## AMP-binding domain protein (PP_3553) in Pseudomonas putida

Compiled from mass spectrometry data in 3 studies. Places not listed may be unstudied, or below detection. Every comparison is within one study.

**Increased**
  acetate vs glucose as sole carbon source, in rhamnolipid-producing Pseudomonas putida JAG1 (KT2440 derivative) cells grown in M9 mineral medium: 2.2x (n=5)
  gacA E197K and fabB L77P double mutant vs parental strain, both grown in 100 mM acetate, in genome-reduced Pseudomonas putida KT2440 SEM1.4 cells grown on acetate minimal medium: quantified only in Double mutant (n=4)

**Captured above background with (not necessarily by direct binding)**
  PQQ2 probe vs native PQQ, in Pseudomonas putida KT2440 cells labeled in situ and enriched on streptavidin: 2.2x (n=4)